**regulator of microtubule dynamics 3 (RMDN3) in Equus caballus [ENSECAP00000008888]**

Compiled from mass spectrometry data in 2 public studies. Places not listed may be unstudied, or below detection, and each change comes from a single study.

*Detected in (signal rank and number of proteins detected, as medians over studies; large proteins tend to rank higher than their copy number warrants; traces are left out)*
left ventricle: no. 1900 of 4500 (1 study)
left atrium: no. 2000 of 4500 (1 study)
right ventricle: no. 2100 of 4600 (1 study)
right atrium: no. 2100 of 4800 (1 study)
superficial digital flexor tendon: no. 2200 of 4600 (1 study)
deep digital flexor tendon: no. 2200 of 3900 (1 study)
common digital extensor tendon: no. 2300 of 3800 (1 study)